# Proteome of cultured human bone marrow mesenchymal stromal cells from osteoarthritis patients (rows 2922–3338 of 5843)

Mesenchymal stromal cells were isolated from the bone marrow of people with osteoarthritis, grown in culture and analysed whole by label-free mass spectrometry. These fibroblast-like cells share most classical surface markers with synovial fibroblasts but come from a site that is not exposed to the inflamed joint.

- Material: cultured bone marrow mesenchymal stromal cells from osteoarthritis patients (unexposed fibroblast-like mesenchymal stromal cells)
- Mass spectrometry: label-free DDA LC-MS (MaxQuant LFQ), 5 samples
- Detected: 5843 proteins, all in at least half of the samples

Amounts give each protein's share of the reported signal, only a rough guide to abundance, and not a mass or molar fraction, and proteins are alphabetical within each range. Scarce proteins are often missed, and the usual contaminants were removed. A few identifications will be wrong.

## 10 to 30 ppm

| gene | protein |
| --- | --- |
| AAAS | Aladin |
| AARS2 | Alanine--tRNA ligase, mitochondrial |
| ABHD12 | Lysophosphatidylserine lipase ABHD12 |
| ABI2 | Abl interactor 2 |
| ACADS | Short-chain specific acyl-CoA dehydrogenase, mitochondrial |
| ACOT13 | Acyl-coenzyme A thioesterase 13 |
| ACOX1 | Peroxisomal acyl-coenzyme A oxidase 1 |
| ACSF3 | Malonate--CoA ligase ACSF3, mitochondrial |
| ACSS2 | Acetyl-coenzyme A synthetase, cytoplasmic |
| ADA | Adenosine deaminase |
| ADI1 | Acireductone dioxygenase |
| ADIRF | Adipogenesis regulatory factor |
| AGPAT1 | 1-acyl-sn-glycerol-3-phosphate acyltransferase alpha |
| AGPAT3 | 1-acyl-sn-glycerol-3-phosphate acyltransferase gamma |
| AGTRAP | Type-1 angiotensin II receptor-associated protein |
| ANKHD1 | Ankyrin repeat and KH domain-containing protein 1 |
| ANKMY2 | Ankyrin repeat and MYND domain-containing protein 2 |
| ANKRD13A | Ankyrin repeat domain-containing protein 13A |
| AP3M2 | AP-3 complex subunit mu-2 |
| ARFIP2 | Arfaptin-2 |
| ARHGAP21 | Rho GTPase-activating protein 21 |
| ARHGAP5 | Rho GTPase-activating protein 5 |
| ARMC1 | Armadillo repeat-containing protein 1 |
| ARMC10 | Armadillo repeat-containing protein 10 |
| ARPIN | Arpin |
| ASAP3 | Arf-GAP with SH3 domain, ANK repeat and PH domain-containing protein 3 |
| ASCC2 | Activating signal cointegrator 1 complex subunit 2 |
| ATAD5 | ATPase family AAA domain-containing protein 5 |
| ATG9A | Autophagy-related protein 9A |
| ATP6AP1 | V-type proton ATPase subunit S1 |
| ATP6V1D | V-type proton ATPase subunit D |
| BACC1 | BPTF-associated chromatin complex component 1 |
| BACE2 | Beta-secretase 2 |
| BCAR1 | Breast cancer anti-estrogen resistance protein 1 |
| BCAS3 | BCAS3 microtubule associated cell migration factor |
| BECN1 | Beclin-1 |
| BICC1 | Protein bicaudal C homolog 1 |
| BLOC1S2 | Biogenesis of lysosome-related organelles complex 1 subunit 2 |
| BLOC1S4 | Biogenesis of lysosome-related organelles complex 1 subunit 4 |
| BNIP1 | Vesicle transport protein SEC20 |
| BNIP3L | BCL2/adenovirus E1B 19 kDa protein-interacting protein 3-like |
| BOP1 | Ribosome biogenesis protein BOP1 |
| BPNT2 | Golgi-resident adenosine 3',5'-bisphosphate 3'-phosphatase |
| C19orf25 | UPF0449 protein C19orf25 |
| CA13 | Carbonic anhydrase 13 |
| CALCOCO2 | Calcium-binding and coiled-coil domain-containing protein 2 |
| CAPS | Calcyphosin |
| CBFB | Core-binding factor subunit beta |
| CBX1 | Chromobox protein homolog 1 |
| CC2D1B | Coiled-coil and C2 domain-containing protein 1B |
| CCDC9 | Coiled-coil domain containing 9 |
| CCDC9B | Coiled-coil domain-containing protein 9B |
| CCNY | Cyclin-Y |
| CCPG1 | Cell cycle progression protein 1 |
| CD99 | CD99 antigen |
| CDC16 | Cell division cycle protein 16 homolog |
| CDK11A | Cyclin-dependent kinase 11A |
| CDK6 | Cyclin-dependent kinase 6 |
| CDKN2A | Cyclin-dependent kinase inhibitor 2A |
| CELF1 | CUGBP Elav-like family member 1 |
| CHERP | Calcium homeostasis endoplasmic reticulum protein |
| CHMP2B | Charged multivesicular body protein 2b |
| CLEC16A | Protein CLEC16A |
| COG1 | Conserved oligomeric Golgi complex subunit 1 |
| COG4 | Conserved oligomeric Golgi complex subunit 4 |
| COG5 | Conserved oligomeric Golgi complex subunit 5 |
| COG7 | Conserved oligomeric Golgi complex subunit 7 |
| COG8 | Conserved oligomeric Golgi complex subunit 8 |
| COMMD5 | COMM domain-containing protein 5 |
| CPD | Carboxypeptidase D |
| CRADD | Death domain-containing protein CRADD |
| CSNK1A1/CSNK1A1L | Casein kinase I isoform alpha |
| CSTF3 | Cleavage stimulation factor subunit 3 |
| CTBP2 | C-terminal-binding protein 2 |
| CTNNBL1 | Beta-catenin-like protein 1 |
| DAP | Death-associated protein 1 |
| DAPK3 | Death-associated protein kinase 3 |
| DARS2 | Aspartate--tRNA ligase, mitochondrial |
| DCN | Decorin |
| DCPS | m7GpppX diphosphatase |
| DCTN5 | Dynactin subunit 5 |
| DCUN1D3 | DCN1-like protein 3 |
| DDI2 | Protein DDI1 homolog 2 |
| DDX24 | ATP-dependent RNA helicase DDX24 |
| DDX27 | Probable ATP-dependent RNA helicase DDX27 |
| DDX54 | ATP-dependent RNA helicase DDX54 |
| DERL1 | Derlin-1 |
| DHCR24 | Delta(24)-sterol reductase |
| DHX38 | Pre-mRNA-splicing factor ATP-dependent RNA helicase PRP16 |
| DIS3 | Exosome complex exonuclease RRP44 |
| DLGAP4 | Disks large-associated protein 4 |
| DNAJB2 | DnaJ homolog subfamily B member 2 |
| DNAJC19 | Mitochondrial import inner membrane translocase subunit TIM14 |
| DNAJC2 | DnaJ homolog subfamily C member 2 |
| DNAJC25 | DnaJ homolog subfamily C member 25 |
| DNAJC5 | DnaJ homolog subfamily C member 5 |
| DNASE2B | Deoxyribonuclease-2-beta |
| DPM3 | Dolichol-phosphate mannosyltransferase subunit 3 |
| DPY19L1 | Protein C-mannosyl-transferase DPY19L1 |
| DRAP1 | Dr1-associated corepressor |
| DUSP23 | Dual specificity protein phosphatase 23 |
| ECE1 | Endothelin-converting enzyme 1 |
| EDC3 | Enhancer of mRNA-decapping protein 3 |
| EIF4EBP1 | Eukaryotic translation initiation factor 4E-binding protein 1 |
| ELMO1 | Engulfment and cell motility protein 1 |
| ELP1 | Elongator complex protein 1 |
| EMC4 | ER membrane protein complex subunit 4 |
| EMC8 | ER membrane protein complex subunit 8 |
| EPB41 | Protein 4.1 |
| EPB41L3 | Band 4.1-like protein 3 |
| ERAP2 | Endoplasmic reticulum aminopeptidase 2 |
| FABP3 | Fatty acid-binding protein, heart |
| FADS3 | Fatty acid desaturase 3 |
| FAM120B | Constitutive coactivator of peroxisome proliferator-activated receptor gamma |
| FAM136A | Protein FAM136A |
| FAM177A1 | Protein FAM177A1 |
| FBH1 | F-box DNA helicase 1 |
| FBXL18 | F-box/LRR-repeat protein 18 |
| FBXO7 | F-box only protein 7 |
| FIP1L1 |  |
| FLYWCH2 | FLYWCH family member 2 |
| FNTB | Protein farnesyltransferase subunit beta |
| FRY | Protein furry homolog |
| FUT11 | GDP-fucose protein O-fucosyltransferase 4 |
| FXR2 | RNA-binding protein FXR2 |
| GADD45GIP1 | Large ribosomal subunit protein mL64 |
| GALE | UDP-glucose 4-epimerase |
| GALNT10 | Polypeptide N-acetylgalactosaminyltransferase 10 |
| GAP43 | Neuromodulin |
| GFM2 | Ribosome-releasing factor 2, mitochondrial |
| GGA1 | ADP-ribosylation factor-binding protein GGA1 |
| GGCX | Vitamin K-dependent gamma-carboxylase |
| GGPS1 | Geranylgeranyl pyrophosphate synthase |
| GLUL | Glutamine synthetase |
| GLYR1 | Cytokine-like nuclear factor N-PAC |
| GNPDA1 | Glucosamine-6-phosphate deaminase 1 |
| GOLM2 | Protein GOLM2 |
| GOSR1 | Golgi SNAP receptor complex member 1 |
| GPD1L | Glycerol-3-phosphate dehydrogenase 1-like protein |
| GPT2 | Alanine aminotransferase 2 |
| GRAMD2B | GRAM domain-containing protein 2B |
| GTPBP1 | GTP-binding protein 1 |
| HABP4 | Intracellular hyaluronan-binding protein 4 |
| HARS2 | Histidine--tRNA ligase, mitochondrial |
| HDDC2 | 5'-deoxynucleotidase HDDC2 |
| HDGFL3 | Hepatoma-derived growth factor-related protein 3 |
| HDHD5 | Haloacid dehalogenase-like hydrolase domain-containing 5 |
| HIGD2A | HIG1 domain family member 2A, mitochondrial |
| HLA-G | HLA class I histocompatibility antigen, alpha chain G |
| HPS6 | BLOC-2 complex member HPS6 |
| HSPA13 | Heat shock 70 kDa protein 13 |
| HSPA4L | Heat shock 70 kDa protein 4L |
| IFT20 | Intraflagellar transport protein 20 homolog |
| IFT27 | Intraflagellar transport protein 27 homolog |
| IGBP1 | Immunoglobulin-binding protein 1 |
| IKBKG | NF-kappa-B essential modulator |
| IWS1 | Protein IWS1 homolog |
| KCMF1 | E3 ubiquitin-protein ligase KCMF1 |
| KIF1C | Kinesin-like protein KIF1C |
| KIFAP3 | Kinesin-associated protein 3 |
| KLC4 | Kinesin light chain 4 |
| LCLAT1 | Lysocardiolipin acyltransferase 1 |
| LIPA | Lysosomal acid lipase/cholesteryl ester hydrolase |
| LLGL1 | Lethal(2) giant larvae protein homolog 1 |
| LPCAT1 | Lysophosphatidylcholine acyltransferase 1 |
| LPCAT2 | Lysophosphatidylcholine acyltransferase 2 |
| LRBA | Lipopolysaccharide-responsive and beige-like anchor protein |
| LRRC57 | Leucine-rich repeat-containing protein 57 |
| LRRK1 | Leucine-rich repeat serine/threonine-protein kinase 1 |
| LSM14A | Protein LSM14 homolog A |
| M0QYT0 | RRM domain-containing protein |
| MAGOHB | Protein mago nashi homolog 2 |
| MAOA | Amine oxidase [flavin-containing] A |
| MAPK9 | Mitogen-activated protein kinase 9 |
| MARCHF5 | E3 ubiquitin-protein ligase MARCHF5 |
| MARK2 | Serine/threonine-protein kinase MARK2 |
| MCCC1 | Methylcrotonoyl-CoA carboxylase subunit alpha, mitochondrial |
| MCMBP | Mini-chromosome maintenance complex-binding protein |
| MICU1 | Calcium uptake protein 1, mitochondrial |
| MID1 | E3 ubiquitin-protein ligase Midline-1 |
| MIEN1 | Migration and invasion enhancer 1 |
| MIF4GD | MIF4G domain-containing protein |
| MINK1 | Misshapen-like kinase 1 |
| MIX23 | Protein MIX23 |
| MLF2 | Myeloid leukemia factor 2 |
| MMGT1 | ER membrane protein complex subunit 5 |
| MPV17 | Mitochondrial inner membrane protein Mpv17 |
| MRI1 | Methylthioribose-1-phosphate isomerase |
| MROH1 | Maestro heat-like repeat-containing protein family member 1 |
| MRPL11 | Large ribosomal subunit protein uL11m |
| MRPL16 | Large ribosomal subunit protein uL16m |
| MRPL23 | Large ribosomal subunit protein uL23m |
| MRPL24 | Large ribosomal subunit protein uL24m |
| MRPL28 | Large ribosomal subunit protein bL28m |
| MRPL3 | Large ribosomal subunit protein uL3m |
| MRPL39 | Large ribosomal subunit protein mL39 |
| MRPL41 | Large ribosomal subunit protein mL41 |
| MRPL45 | Large ribosomal subunit protein mL45 |
| MRPL47 | Large ribosomal subunit protein uL29m |
| MRPL58 | Large ribosomal subunit protein mL62 |
| MRPL9 | Large ribosomal subunit protein bL9m |
| MRPS18A | Large ribosomal subunit protein mL66 |
| MRPS2 | Small ribosomal subunit protein uS2m |
| MRPS30 | Large ribosomal subunit protein mL65 |
| MT-ND1 | NADH-ubiquinone oxidoreductase chain 1 |
| MTMR6 | Phosphatidylinositol-3,5-bisphosphate 3-phosphatase MTMR6 |
| MTMR9 | Myotubularin-related protein 9 |
| MTREX | Exosome RNA helicase MTR4 |
| MVB12A | Multivesicular body subunit 12A |
| MVD | Diphosphomevalonate decarboxylase |
| MYD88 | Myeloid differentiation primary response protein MyD88 |
| NAPRT | Nicotinate phosphoribosyltransferase |
| NDUFA3 | NADH dehydrogenase [ubiquinone] 1 alpha subcomplex subunit 3 |
| NDUFAB1 | Acyl carrier protein, mitochondrial |
| NDUFAF4 | NADH dehydrogenase [ubiquinone] 1 alpha subcomplex assembly factor 4 |
| NDUFAF7 | Protein arginine methyltransferase NDUFAF7, mitochondrial |
| NDUFB1 | NADH dehydrogenase [ubiquinone] 1 beta subcomplex subunit 1 |
| NDUFB6 | NADH dehydrogenase [ubiquinone] 1 beta subcomplex subunit 6 |
| NDUFB7 | NADH dehydrogenase [ubiquinone] 1 beta subcomplex subunit 7 |
| NDUFS7 | NADH dehydrogenase [ubiquinone] iron-sulfur protein 7, mitochondrial |
| NEGR1 | Neuronal growth regulator 1 |
| NELFB | Negative elongation factor B |
| NF2 | Merlin |
| NFASC | Neurofascin |
| NME3 | Nucleoside diphosphate kinase 3 |
| NOC2L | Nucleolar complex protein 2 homolog |
| NOMO1 | BOS complex subunit NOMO1 |
| NTMT1 | N-terminal Xaa-Pro-Lys N-methyltransferase 1 |
| NUDT4 | Diphosphoinositol polyphosphate phosphohydrolase 2 |
| NUDT9 | ADP-ribose pyrophosphatase, mitochondrial |
| NUF2 | Kinetochore protein Nuf2 |
| NUMBL | Numb-like protein |
| NUP188 | Nucleoporin NUP188 |
| NUP54 | Nucleoporin p54 |
| OCC1 | Overexpressed in colon carcinoma 1 protein |
| ODR4 | Protein odr-4 homolog |
| OPLAH | 5-oxoprolinase |
| OSBPL10 | Oxysterol-binding protein-related protein 10 |
| OTULIN | Ubiquitin thioesterase otulin |
| PACSIN3 | Protein kinase C and casein kinase substrate in neurons protein 3 |
| PAFAH1B3 | Platelet-activating factor acetylhydrolase IB subunit alpha1 |
| PCCA | Propionyl-CoA carboxylase alpha chain, mitochondrial |
| PCYT2 | Ethanolamine-phosphate cytidylyltransferase |
| PDCD11 | Protein RRP5 homolog |
| PDPK1/PDPK2P | 3-phosphoinositide-dependent protein kinase 1 |
| PES1 | Pescadillo homolog |
| PEX11B | Peroxisomal membrane protein 11B |
| PEX19/DCAF8 | Peroxisomal biogenesis factor 19 |
| PFDN4 | Prefoldin subunit 4 |
| PGAM5 | Serine/threonine-protein phosphatase PGAM5, mitochondrial |
| PHAX | Phosphorylated adapter RNA export protein |
| PHF5A | PHD finger-like domain-containing protein 5A |
| PIEZO1 | Piezo-type mechanosensitive ion channel component 1 |
| PIP5K1C | Phosphatidylinositol 4-phosphate 5-kinase type-1 gamma |
| PIR | Pirin |
| PKN1 | Serine/threonine-protein kinase N1 |
| PLA2G15 | Lysosomal phospholipase A and acyltransferase |
| PLPP1 | Phospholipid phosphatase 1 |
| POLDIP3 | Polymerase delta-interacting protein 3 |
| POLR2A | DNA-directed RNA polymerase II subunit RPB1 |
| POLR2C | DNA-directed RNA polymerase II subunit RPB3 |
| POLR2M | DNA-directed RNA polymerase II subunit GRINL1A, isoforms 4/5 |
| PPIP5K2 | Inositol hexakisphosphate and diphosphoinositol-pentakisphosphate kinase 2 |
| PPM1B | Protein phosphatase 1B |
| PPOX | Protoporphyrinogen oxidase |
| PPP1CC | Serine/threonine-protein phosphatase PP1-gamma catalytic subunit |
| PPP1R13L | RelA-associated inhibitor |
| PPP3CB | Serine/threonine-protein phosphatase 2B catalytic subunit beta isoform |
| PPP6C | Serine/threonine-protein phosphatase 6 catalytic subunit |
| PPP6R2 | Serine/threonine-protein phosphatase 6 regulatory subunit 2 |
| PRKAB1 | 5'-AMP-activated protein kinase subunit beta-1 |
| PRPF3 | U4/U6 small nuclear ribonucleoprotein Prp3 |
| PSMB8 | Proteasome subunit beta type-8 |
| PSMG1 | Proteasome assembly chaperone 1 |
| PTPMT1 | Phosphatidylglycerophosphatase and protein-tyrosine phosphatase 1 |
| PTPN14 | Tyrosine-protein phosphatase non-receptor type 14 |
| PTPN9 | Tyrosine-protein phosphatase non-receptor type 9 |
| PTS | 6-pyruvoyl tetrahydrobiopterin synthase |
| PVR | Poliovirus receptor |
| PWP1 | Periodic tryptophan protein 1 homolog |
| RAB13 | Ras-related protein Rab-13 |
| RAB31 | Ras-related protein Rab-31 |
| RAB8B | Ras-related protein Rab-8B |
| RABAC1 | Prenylated Rab acceptor protein 1 |
| RABEP1 | Rab GTPase-binding effector protein 1 |
| RABEP2 | Rab GTPase-binding effector protein 2 |
| RABGEF1 | Rab5 GDP/GTP exchange factor |
| RAD21 | Double-strand-break repair protein rad21 homolog |
| RAF1 | RAF proto-oncogene serine/threonine-protein kinase |
| RAPGEF6 | Rap guanine nucleotide exchange factor 6 |
| RBM28 | RNA-binding protein 28 |
| RBMS2 | RNA-binding motif, single-stranded-interacting protein 2 |
| RBPMS | RNA-binding protein with multiple splicing |
| RBX1 | E3 ubiquitin-protein ligase RBX1 |
| RDH13 | Retinol dehydrogenase 13 |
| REEP3 | Receptor expression-enhancing protein 3 |
| REPS1 | RalBP1-associated Eps domain-containing protein 1 |
| RETREG3 | Reticulophagy regulator 3 |
| RGS3 | Regulator of G-protein signaling 3 |
| RHOB | Rho-related GTP-binding protein RhoB |
| RIPK1 | Receptor-interacting serine/threonine-protein kinase 1 |
| RIPOR1 | Rho family-interacting cell polarization regulator 1 |
| RMDN2 | Regulator of microtubule dynamics protein 2 |
| RNF114 | E3 ubiquitin-protein ligase RNF114 |
| RNPS1 | RNA-binding protein with serine-rich domain 1 |
| RPA1 | Replication protein A 70 kDa DNA-binding subunit |
| RPA2 | Replication protein A 32 kDa subunit |
| RPA3 | Replication protein A 14 kDa subunit |
| RPGRIP1 | X-linked retinitis pigmentosa GTPase regulator-interacting protein 1 |
| RPL26L1 | Ribosomal protein uL24-like |
| RPS6KB1 | Ribosomal protein S6 kinase beta-1 |
| RRAGC | Ras-related GTP-binding protein C |
| RTN4IP1 | NAD(P)H oxidoreductase RTN4IP1, mitochondrial |
| SCAMP4 | Secretory carrier-associated membrane protein 4 |
| SCPEP1 | Retinoid-inducible serine carboxypeptidase |
| SDF2L1 | Stromal cell-derived factor 2-like protein 1 |
| SDHAF2 | Succinate dehydrogenase assembly factor 2, mitochondrial |
| SDR39U1 | Epimerase family protein SDR39U1 |
| SERINC1 | Serine incorporator 1 |
| SETD3 | Actin-histidine N-methyltransferase |
| SF3B5 | Splicing factor 3B subunit 5 |
| SF3B6 | Splicing factor 3B subunit 6 |
| SH3BP4 | SH3 domain-binding protein 4 |
| SH3D19 | SH3 domain-containing protein 19 |
| SHFL | Shiftless antiviral inhibitor of ribosomal frameshifting protein |
| SHOC2 | Leucine-rich repeat protein SHOC-2 |
| SIL1 | Nucleotide exchange factor SIL1 |
| SLAIN2 | SLAIN motif-containing protein 2 |
| SLC12A2 | Solute carrier family 12 member 2 |
| SLC1A4 | Neutral amino acid transporter A |
| SLC27A4 | Long-chain fatty acid transport protein 4 |
| SLC30A1 | Proton-coupled zinc antiporter SLC30A1 |
| SLC30A7 | Zinc transporter 7 |
| SLC35B2 | Adenosine 3'-phospho 5'-phosphosulfate transporter 1 |
| SLC38A10 | Solute carrier family 38 member 10 |
| SLTM | SAFB-like transcription modulator |
| SMAP2 | Stromal membrane-associated protein 2 |
| SMARCA2 | SWI/SNF-related matrix-associated actin-dependent regulator of chromatin subfamily A member 2 |
| SMARCB1 | SWI/SNF-related matrix-associated actin-dependent regulator of chromatin subfamily B member 1 |
| SMG9 | Nonsense-mediated mRNA decay factor SMG9 |
| SMPD4 | Sphingomyelin phosphodiesterase 4 |
| SMU1 | WD40 repeat-containing protein SMU1 |
| SMYD5 | Protein-lysine N-trimethyltransferase SMYD5 |
| SNRPE | Small nuclear ribonucleoprotein E |
| SNX21 | Sorting nexin-21 |
| SNX27 | Sorting nexin-27 |
| SPG21 | Maspardin |
| SPTLC2 | Serine palmitoyltransferase 2 |
| SRGAP2 | SLIT-ROBO Rho GTPase-activating protein 2 |
| SRPK2 | SRSF protein kinase 2 |
| SRRM1 | Serine/arginine repetitive matrix protein 1 |
| SRSF6 | Serine/arginine-rich splicing factor 6 |
| STAT5B | Signal transducer and activator of transcription 5B |
| STEAP3 | Metalloreductase STEAP3 |
| STK10 | Serine/threonine-protein kinase 10 |
| STK38 | Serine/threonine-protein kinase 38 |
| STRIP1 | Striatin-interacting protein 1 |
| STX18 | Syntaxin-18 |
| SUMF1 | Formylglycine-generating enzyme |
| SYMPK | Symplekin |
| TACO1 | Translational activator of cytochrome c oxidase 1 |
| TAOK1 | Serine/threonine-protein kinase TAO1 |
| TAP1 | Antigen peptide transporter 1 |
| TATDN1 | Deoxyribonuclease TATDN1 |
| TBC1D10A | TBC1 domain family member 10A |
| TBC1D24 | TBC1 domain family member 24 |
| TBCC | Tubulin-specific chaperone C |
| TCEAL4 | Transcription elongation factor A protein-like 4 |
| TCF25 | Ribosome quality control complex subunit TCF25 |
| TGOLN2 | Trans-Golgi network integral membrane protein 2 |
| TIMM8A | Mitochondrial import inner membrane translocase subunit Tim8 A |
| TK2 | Thymidine kinase 2, mitochondrial |
| TMBIM1 | Protein lifeguard 3 |
| TMCO1 | Calcium load-activated calcium channel |
| TMEM11 | Transmembrane protein 11, mitochondrial |
| TMEM192 | Transmembrane protein 192 |
| TMEM230 | Transmembrane protein 230 |
| TMEM245 | Transmembrane protein 245 |
| TMEM256 | Transmembrane protein 256 |
| TMOD2 | Tropomodulin-2 |
| TNXB | Tenascin XB |
| TPST2 | Protein-tyrosine sulfotransferase 2 |
| TRIM32 | E3 ubiquitin-protein ligase TRIM32 |
| TRIM4 | E3 ubiquitin-protein ligase TRIM4 |
| TSC2 | Tuberin |
| TSPAN6 | Tetraspanin-6 |
| TTC3 | E3 ubiquitin-protein ligase TTC3 |
| TTYH3 | Protein tweety homolog 3 |
| TXNDC9 | Thioredoxin domain-containing protein 9 |
| UBE2L6 | Ubiquitin/ISG15-conjugating enzyme E2 L6 |
| UBE2O | (E3-independent) E2 ubiquitin-conjugating enzyme |
| UBE2Q1 | Ubiquitin-conjugating enzyme E2 Q1 |
| UBE4B | Ubiquitin conjugation factor E4 B |
| UBL5 | Ubiquitin-like protein 5 |
| UBXN7 | UBX domain-containing protein 7 |
| UNC119B | Protein unc-119 homolog B |
| UPF2 | Regulator of nonsense transcripts 2 |
| URM1 | Ubiquitin-related modifier 1 |
| USE1 | Vesicle transport protein USE1 |
| USP10 | Ubiquitin carboxyl-terminal hydrolase 10 |
| USP24 | Ubiquitin carboxyl-terminal hydrolase 24 |
| USP4 | Ubiquitin carboxyl-terminal hydrolase 4 |
| USP8 | Ubiquitin carboxyl-terminal hydrolase 8 |
| VAMP7 | Vesicle-associated membrane protein 7 |
| VIPAS39 | Spermatogenesis-defective protein 39 homolog |
| VPS37B | Vacuolar protein sorting-associated protein 37B |
| VPS37C | Vacuolar protein sorting-associated protein 37C |
| VWA8 | von Willebrand factor A domain-containing protein 8 |
| WDR33 | pre-mRNA 3' end processing protein WDR33 |
| WDR43 | WD repeat-containing protein 43 |
| WDR77 | Methylosome protein WDR77 |
| WIPF1 | WAS/WASL-interacting protein family member 1 |
| XRN1 | 5'-3' exoribonuclease 1 |
| ZC3H14 | Zinc finger CCCH domain-containing protein 14 |
| ZC3H4 | Zinc finger CCCH domain-containing protein 4 |
| ZFP36L2 | mRNA decay activator protein ZFP36L2 |
| ZNRD2 | Protein ZNRD2 |